Title: At5g19680 Protein phosphatase 1 regulatory inhibitor subunit PPP1R7 homolog in Arabidopsis thaliana

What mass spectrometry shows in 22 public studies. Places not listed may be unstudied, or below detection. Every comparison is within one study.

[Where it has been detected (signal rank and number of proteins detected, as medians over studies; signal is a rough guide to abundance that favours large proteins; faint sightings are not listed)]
root	rank 1700 of 5700 (6 studies, 970 to 3200)
shoot	rank 1600 of 5300 (2 studies, 1500 to 1800)
cultured cells	rank 1700 of 3500 (3 studies, 1500 to 2600)
seed	rank 2600 of 7800 (1 study)
seedling	rank 2300 of 5600 (8 studies, middle half 1800 to 2900)
leaf epidermis (Arabidopsis thaliana with Fusarium graminearum)	rank 2000 of 3600 (1 study)
whole plant	rank 3200 of 7700 (2 studies, 2900 to 3600)
cell suspension culture	rank 2700 of 4800 (1 study)
leaf epidermis	rank 2400 of 3700 (1 study)

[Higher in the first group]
seeds of Arabidopsis thaliana accession Cvi-0 vs seeds of Arabidopsis thaliana accession Col-0; Cvi-0 vs Col-0, imbibed seeds, monosomal fraction: 2-fold (n=3)
Arabidopsis thaliana Col-0 plants; carbon starvation vs control with carbon: 1.9-fold (n=4)
Arabidopsis thaliana plants; carbon starvation vs control with carbon, in atg5 knockout: 2.3-fold (n=4)
Arabidopsis thaliana plants; carbon starvation vs control with carbon, in atg8 nine-gene mutant: 1.5-fold (n=4)